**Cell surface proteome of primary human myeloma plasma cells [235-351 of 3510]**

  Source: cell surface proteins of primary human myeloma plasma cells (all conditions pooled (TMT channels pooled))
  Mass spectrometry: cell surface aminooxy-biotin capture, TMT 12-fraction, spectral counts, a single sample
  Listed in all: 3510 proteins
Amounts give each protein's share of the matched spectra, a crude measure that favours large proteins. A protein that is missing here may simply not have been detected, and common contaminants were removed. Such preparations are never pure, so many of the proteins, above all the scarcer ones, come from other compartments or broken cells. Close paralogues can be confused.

{"rank": 235, "gene name": "FCGR2B", "description": "Low affinity immunoglobulin gamma Fc region receptor II-b", "abundance (ppm)": 720, "known location": "cell membrane"}
{"rank": 236, "gene name": "NPTN", "description": "Neuroplastin", "abundance (ppm)": 720, "known location": "cell membrane and postsynaptic density"}
{"rank": 237, "gene name": "LRRC8A", "description": "Volume-regulated anion channel subunit LRRC8A", "abundance (ppm)": 720, "known location": "cell membrane and lysosome"}
{"rank": 238, "gene name": "DEF6", "description": "Differentially expressed in FDCP 6 homolog", "abundance (ppm)": 720, "known location": "cytoplasm and cell membrane"}
{"rank": 239, "gene name": "PDCD6IP", "description": "Programmed cell death 6-interacting protein", "abundance (ppm)": 720, "known location": "cytoplasm and cytosol"}
{"rank": 240, "gene name": "MACF1", "description": "Microtubule-actin cross-linking factor 1, isoforms 1/2/3/4/5", "abundance (ppm)": 720, "known location": "cytoplasm and cytoskeleton"}
{"rank": 241, "gene name": "F5", "description": "Coagulation factor V", "abundance (ppm)": 720, "known location": "secreted"}
{"rank": 242, "gene name": "TMEM154", "description": "Transmembrane protein 154", "abundance (ppm)": 710, "known location": "membrane"}
{"rank": 243, "gene name": "ADAM17", "description": "Disintegrin and metalloproteinase domain-containing protein 17", "abundance (ppm)": 710, "known location": "cell membrane"}
{"rank": 244, "gene name": "XPO1", "description": "Exportin-1", "abundance (ppm)": 710, "known location": "cytoplasm and nucleus"}
{"rank": 245, "gene name": "IGSF8", "description": "Immunoglobulin superfamily member 8", "abundance (ppm)": 710, "known location": "cell membrane"}
{"rank": 246, "gene name": "SMPDL3B", "description": "Acid sphingomyelinase-like phosphodiesterase 3b", "abundance (ppm)": 710, "known location": "secreted and cell membrane"}
{"rank": 247, "gene name": "ELMO1", "description": "Engulfment and cell motility protein 1", "abundance (ppm)": 710, "known location": "cytoplasm and cell membrane"}
{"rank": 248, "gene name": "NCL", "description": "Nucleolin", "abundance (ppm)": 710, "known location": "nucleus and nucleolus"}
{"rank": 249, "gene name": "ATP2B4", "description": "Plasma membrane calcium-transporting ATPase 4", "abundance (ppm)": 690, "known location": "cell membrane and cell projection"}
{"rank": 250, "gene name": "MX1", "description": "Interferon-induced GTP-binding protein Mx1", "abundance (ppm)": 690, "known location": "cytoplasm and endoplasmic reticulum"}
{"rank": 251, "gene name": "ITGAV", "description": "Integrin alpha-V", "abundance (ppm)": 690, "known location": "cell membrane and cell junction"}
{"rank": 252, "gene name": "ATP11C", "description": "Phospholipid-transporting ATPase IG", "abundance (ppm)": 690, "known location": "cell membrane and endoplasmic reticulum"}
{"rank": 253, "gene name": "ARFGEF2", "description": "Brefeldin A-inhibited guanine nucleotide-exchange protein 2", "abundance (ppm)": 690, "known location": "cytoplasm and membrane"}
{"rank": 254, "gene name": "VARS1", "description": "Valine--tRNA ligase", "abundance (ppm)": 690, "known location": ""}
{"rank": 255, "gene name": "ATP5F1A", "description": "ATP synthase F(1) complex subunit alpha, mitochondrial", "abundance (ppm)": 690, "known location": "mitochondrion and cell membrane"}
{"rank": 256, "gene name": "ALB", "description": "Albumin", "abundance (ppm)": 690, "known location": "secreted"}
{"rank": 257, "gene name": "NPEPPS", "description": "Puromycin-sensitive aminopeptidase", "abundance (ppm)": 690, "known location": "cytoplasm and cytosol"}
{"rank": 258, "gene name": "KIDINS220", "description": "Kinase D-interacting substrate of 220 kDa", "abundance (ppm)": 690, "known location": "membrane and late endosome"}
{"rank": 259, "gene name": "SLC25A5", "description": "ADP/ATP translocase 2", "abundance (ppm)": 690, "known location": "mitochondrion and membrane"}
{"rank": 260, "gene name": "STT3B", "description": "Dolichyl-diphosphooligosaccharide--protein glycosyltransferase subunit STT3B", "abundance (ppm)": 690, "known location": "endoplasmic reticulum"}
{"rank": 261, "gene name": "EPHB2", "description": "Ephrin type-B receptor 2", "abundance (ppm)": 680, "known location": "cell membrane and cell projection"}
{"rank": 262, "gene name": "HSP90AA1", "description": "Heat shock protein HSP 90-alpha", "abundance (ppm)": 680, "known location": "nucleus and cytoplasm"}
{"rank": 263, "gene name": "AP3D1", "description": "AP-3 complex subunit delta-1", "abundance (ppm)": 680, "known location": "cytoplasm and Golgi"}
{"rank": 264, "gene name": "MERTK", "description": "Tyrosine-protein kinase Mer", "abundance (ppm)": 680, "known location": "cell membrane"}
{"rank": 265, "gene name": "LYN", "description": "Tyrosine-protein kinase Lyn", "abundance (ppm)": 680, "known location": "cell membrane and nucleus"}
{"rank": 266, "gene name": "USP9X", "description": "Ubiquitin carboxyl-terminal hydrolase 9X", "abundance (ppm)": 680, "known location": "cytoplasm and cytosol"}
{"rank": 267, "gene name": "SRGAP2", "description": "SLIT-ROBO Rho GTPase-activating protein 2", "abundance (ppm)": 680, "known location": "cell membrane and cell projection"}
{"rank": 268, "gene name": "TOP1", "description": "DNA topoisomerase 1", "abundance (ppm)": 680, "known location": "nucleus and nucleolus"}
{"rank": 269, "gene name": "VWA8", "description": "von Willebrand factor A domain-containing protein 8", "abundance (ppm)": 680, "known location": "mitochondrion and peroxisome"}
{"rank": 270, "gene name": "ENTPD1", "description": "Ectonucleoside triphosphate diphosphohydrolase 1", "abundance (ppm)": 680, "known location": "membrane and caveola"}
{"rank": 271, "gene name": "ATP13A1", "description": "Endoplasmic reticulum transmembrane helix translocase", "abundance (ppm)": 680, "known location": "endoplasmic reticulum"}
{"rank": 272, "gene name": "LARS1", "description": "Leucine--tRNA ligase, cytoplasmic", "abundance (ppm)": 660, "known location": "cytoplasm"}
{"rank": 273, "gene name": "VPS13A", "description": "Intermembrane lipid transfer protein VPS13A", "abundance (ppm)": 660, "known location": "mitochondrion and endoplasmic reticulum"}
{"rank": 274, "gene name": "ABCA7", "description": "Phospholipid-transporting ATPase ABCA7", "abundance (ppm)": 660, "known location": "cell membrane and Golgi"}
{"rank": 275, "gene name": "JAK2", "description": "Tyrosine-protein kinase JAK2", "abundance (ppm)": 660, "known location": "endomembrane system and cytoplasm"}
{"rank": 276, "gene name": "YWHAE", "description": "14-3-3 protein epsilon", "abundance (ppm)": 660, "known location": "nucleus and cytoplasm"}
{"rank": 277, "gene name": "ACAT1", "description": "Acetyl-CoA acetyltransferase, mitochondrial", "abundance (ppm)": 660, "known location": "mitochondrion"}
{"rank": 278, "gene name": "SLC38A5", "description": "Sodium-coupled neutral amino acid transporter 5", "abundance (ppm)": 660, "known location": "cell membrane"}
{"rank": 279, "gene name": "NNT", "description": "NAD(P) transhydrogenase, mitochondrial", "abundance (ppm)": 660, "known location": "mitochondrion"}
{"rank": 280, "gene name": "CSE1L", "description": "Exportin-2", "abundance (ppm)": 660, "known location": "cytoplasm and nucleus"}
{"rank": 281, "gene name": "CNNM3", "description": "Metal transporter CNNM3", "abundance (ppm)": 660, "known location": "cell membrane"}
{"rank": 282, "gene name": "GFPT1", "description": "Glutamine--fructose-6-phosphate aminotransferase [isomerizing] 1", "abundance (ppm)": 660, "known location": ""}
{"rank": 283, "gene name": "HSPA4", "description": "Heat shock 70 kDa protein 4", "abundance (ppm)": 640, "known location": "cytoplasm"}
{"rank": 284, "gene name": "FKBP5", "description": "Peptidyl-prolyl cis-trans isomerase FKBP5", "abundance (ppm)": 640, "known location": "cytoplasm and nucleus"}
{"rank": 285, "gene name": "LONP1", "description": "Lon protease homolog, mitochondrial", "abundance (ppm)": 640, "known location": "mitochondrion"}
{"rank": 286, "gene name": "LRBA", "description": "Lipopolysaccharide-responsive and beige-like anchor protein", "abundance (ppm)": 640, "known location": "cell membrane and endoplasmic reticulum"}
{"rank": 287, "gene name": "UBA1", "description": "Ubiquitin-like modifier-activating enzyme 1", "abundance (ppm)": 640, "known location": "cytoplasm and mitochondrion"}
{"rank": 288, "gene name": "PLXNA2", "description": "Plexin-A2", "abundance (ppm)": 640, "known location": "cell membrane"}
{"rank": 289, "gene name": "SLC26A6", "description": "Solute carrier family 26 member 6", "abundance (ppm)": 640, "known location": "cell membrane and apical cell membrane"}
{"rank": 290, "gene name": "PRKCD", "description": "Protein kinase C delta type", "abundance (ppm)": 640, "known location": "cytoplasm and perinuclear region"}
{"rank": 291, "gene name": "SCRIB", "description": "Protein scribble homolog", "abundance (ppm)": 640, "known location": "cell membrane and cell junction"}
{"rank": 292, "gene name": "PALS2", "description": "Protein PALS2", "abundance (ppm)": 640, "known location": "membrane"}
{"rank": 293, "gene name": "GOLM2", "description": "Protein GOLM2", "abundance (ppm)": 630, "known location": "membrane"}
{"rank": 294, "gene name": "CALR", "description": "Calreticulin", "abundance (ppm)": 630, "known location": "endoplasmic reticulum and cytoplasm"}
{"rank": 295, "gene name": "KIAA0319L", "description": "Dyslexia-associated protein KIAA0319-like protein", "abundance (ppm)": 630, "known location": "cytoplasmic granule membrane and Golgi"}
{"rank": 296, "gene name": "LSAMP", "description": "Limbic system-associated membrane protein", "abundance (ppm)": 630, "known location": "cell membrane"}
{"rank": 297, "gene name": "ROCK2", "description": "Rho-associated protein kinase 2", "abundance (ppm)": 630, "known location": "cytoplasm and cell membrane"}
{"rank": 298, "gene name": "RASA3", "description": "Ras GTPase-activating protein 3", "abundance (ppm)": 630, "known location": "cell membrane"}
{"rank": 299, "gene name": "NIBAN1", "description": "Protein Niban 1", "abundance (ppm)": 630, "known location": "cytoplasm and membrane"}
{"rank": 300, "gene name": "SLC25A3", "description": "Solute carrier family 25 member 3", "abundance (ppm)": 630, "known location": "mitochondrion"}
{"rank": 301, "gene name": "NDUFS1", "description": "NADH-ubiquinone oxidoreductase 75 kDa subunit, mitochondrial", "abundance (ppm)": 630, "known location": "mitochondrion"}
{"rank": 302, "gene name": "ANPEP", "description": "Aminopeptidase N", "abundance (ppm)": 610, "known location": "cell membrane"}
{"rank": 303, "gene name": "TM9SF3", "description": "Transmembrane 9 superfamily member 3", "abundance (ppm)": 610, "known location": "membrane"}
{"rank": 304, "gene name": "USO1", "description": "General vesicular transport factor p115", "abundance (ppm)": 610, "known location": "cytoplasm and cytosol"}
{"rank": 305, "gene name": "ADAM10", "description": "Disintegrin and metalloproteinase domain-containing protein 10", "abundance (ppm)": 610, "known location": "cell membrane and Golgi"}
{"rank": 306, "gene name": "LRP6", "description": "Low-density lipoprotein receptor-related protein 6", "abundance (ppm)": 610, "known location": "cell membrane and endoplasmic reticulum"}
{"rank": 307, "gene name": "NHERF1", "description": "Na(+)/H(+) exchange regulatory cofactor NHE-RF1", "abundance (ppm)": 610, "known location": "cytoplasm and apical cell membrane"}
{"rank": 308, "gene name": "APOH", "description": "Beta-2-glycoprotein 1", "abundance (ppm)": 610, "known location": "secreted"}
{"rank": 309, "gene name": "EXOC2", "description": "Exocyst complex component 2", "abundance (ppm)": 610, "known location": "midbody and midbody ring"}
{"rank": 310, "gene name": "PGK1", "description": "Phosphoglycerate kinase 1", "abundance (ppm)": 610, "known location": "cytoplasm and cytosol"}
{"rank": 311, "gene name": "IMMT", "description": "MICOS complex subunit MIC60", "abundance (ppm)": 610, "known location": "mitochondrion"}
{"rank": 312, "gene name": "VIM", "description": "Vimentin", "abundance (ppm)": 610, "known location": "cytoplasm and cytoskeleton"}
{"rank": 313, "gene name": "SLC39A10", "description": "Zinc transporter ZIP10", "abundance (ppm)": 610, "known location": "cell membrane and apical cell membrane"}
{"rank": 314, "gene name": "UFL1", "description": "E3 UFM1-protein ligase 1", "abundance (ppm)": 610, "known location": "endoplasmic reticulum and cytoplasm"}
{"rank": 315, "gene name": "BMPR2", "description": "Bone morphogenetic protein receptor type-2", "abundance (ppm)": 610, "known location": "cell membrane"}
{"rank": 316, "gene name": "NUCB1", "description": "Nucleobindin-1", "abundance (ppm)": 610, "known location": "Golgi and cytoplasm"}
{"rank": 317, "gene name": "ATP7A", "description": "Copper-transporting ATPase 1", "abundance (ppm)": 600, "known location": "Golgi and cell membrane"}
{"rank": 318, "gene name": "SLC30A1", "description": "Proton-coupled zinc antiporter SLC30A1", "abundance (ppm)": 600, "known location": "cell membrane and basolateral cell membrane"}
{"rank": 319, "gene name": "NCSTN", "description": "Nicastrin", "abundance (ppm)": 600, "known location": "membrane and cytoplasmic vesicle membrane"}
{"rank": 320, "gene name": "NUCB2", "description": "Nucleobindin-2", "abundance (ppm)": 600, "known location": "Golgi and membrane"}
{"rank": 321, "gene name": "ACAP2", "description": "Arf-GAP with coiled-coil, ANK repeat and PH domain-containing protein 2", "abundance (ppm)": 600, "known location": "cell membrane and endosome membrane"}
{"rank": 322, "gene name": "PITRM1", "description": "Presequence protease, mitochondrial", "abundance (ppm)": 600, "known location": "mitochondrion"}
{"rank": 323, "gene name": "PPIA", "description": "Peptidyl-prolyl cis-trans isomerase A", "abundance (ppm)": 600, "known location": "cytoplasm and secreted"}
{"rank": 324, "gene name": "NOTCH2", "description": "Neurogenic locus notch homolog protein 2", "abundance (ppm)": 600, "known location": "cell membrane and nucleus"}
{"rank": 325, "gene name": "PLCL2", "description": "Inactive phospholipase C-like protein 2", "abundance (ppm)": 600, "known location": "cytoplasm"}
{"rank": 326, "gene name": "RECK", "description": "Reversion-inducing cysteine-rich protein with Kazal motifs", "abundance (ppm)": 600, "known location": "cell membrane"}
{"rank": 327, "gene name": "SLC7A1", "description": "High affinity cationic amino acid transporter 1", "abundance (ppm)": 600, "known location": "cell membrane"}
{"rank": 328, "gene name": "EMC1", "description": "ER membrane protein complex subunit 1", "abundance (ppm)": 600, "known location": "endoplasmic reticulum"}
{"rank": 329, "gene name": "WDR44", "description": "WD repeat-containing protein 44", "abundance (ppm)": 600, "known location": "cytoplasm and cytosol"}
{"rank": 330, "gene name": "TRPM7", "description": "Transient receptor potential cation channel subfamily M member 7", "abundance (ppm)": 600, "known location": "cell membrane and cytoplasmic vesicle membrane"}
{"rank": 331, "gene name": "ACLY", "description": "ATP-citrate synthase", "abundance (ppm)": 600, "known location": "cytoplasm and cytosol"}
{"rank": 332, "gene name": "PTK7", "description": "Inactive tyrosine-protein kinase 7", "abundance (ppm)": 600, "known location": "membrane and cell junction"}
{"rank": 333, "gene name": "APOB", "description": "Apolipoprotein B-100", "abundance (ppm)": 600, "known location": "cytoplasm and secreted"}
{"rank": 334, "gene name": "VCAM1", "description": "Vascular cell adhesion protein 1", "abundance (ppm)": 600, "known location": "cell membrane and secreted"}
{"rank": 335, "gene name": "ADCY7", "description": "Adenylate cyclase type 7", "abundance (ppm)": 600, "known location": "membrane"}
{"rank": 336, "gene name": "PRPF40A", "description": "Pre-mRNA-processing factor 40 homolog A", "abundance (ppm)": 600, "known location": "nucleus"}
{"rank": 337, "gene name": "TAOK3", "description": "Serine/threonine-protein kinase TAO3", "abundance (ppm)": 580, "known location": "cytoplasm and cell membrane"}
{"rank": 338, "gene name": "ATP5F1B", "description": "ATP synthase F(1) complex subunit beta, mitochondrial", "abundance (ppm)": 580, "known location": "mitochondrion"}
{"rank": 339, "gene name": "IARS1", "description": "Isoleucine--tRNA ligase, cytoplasmic", "abundance (ppm)": 580, "known location": "cytoplasm and cytosol"}
{"rank": 340, "gene name": "EVI2A", "description": "Protein EVI2A", "abundance (ppm)": 580, "known location": "membrane"}
{"rank": 341, "gene name": "CALU", "description": "Calumenin", "abundance (ppm)": 580, "known location": "endoplasmic reticulum and Golgi"}
{"rank": 342, "gene name": "ITGAL", "description": "Integrin alpha-L", "abundance (ppm)": 580, "known location": "cell membrane"}
{"rank": 343, "gene name": "TYK2", "description": "Non-receptor tyrosine-protein kinase TYK2", "abundance (ppm)": 580, "known location": ""}
{"rank": 344, "gene name": "ERAP2", "description": "Endoplasmic reticulum aminopeptidase 2", "abundance (ppm)": 580, "known location": "endoplasmic reticulum"}
{"rank": 345, "gene name": "CD163", "description": "Scavenger receptor cysteine-rich type 1 protein M130", "abundance (ppm)": 580, "known location": "secreted and cell membrane"}
{"rank": 346, "gene name": "NBAS", "description": "NBAS subunit of NRZ tethering complex", "abundance (ppm)": 580, "known location": "cytoplasm and endoplasmic reticulum"}
{"rank": 347, "gene name": "EMB", "description": "Embigin", "abundance (ppm)": 580, "known location": "cell membrane and synapse"}
{"rank": 348, "gene name": "GTF2I", "description": "General transcription factor II-I", "abundance (ppm)": 580, "known location": "cytoplasm and nucleus"}
{"rank": 349, "gene name": "FCRL5", "description": "Fc receptor-like protein 5", "abundance (ppm)": 580, "known location": "cell membrane"}
{"rank": 350, "gene name": "KTN1", "description": "Kinectin", "abundance (ppm)": 580, "known location": "endoplasmic reticulum"}
{"rank": 351, "gene name": "IDE", "description": "Insulin-degrading enzyme", "abundance (ppm)": 580, "known location": "cytoplasm and cytosol"}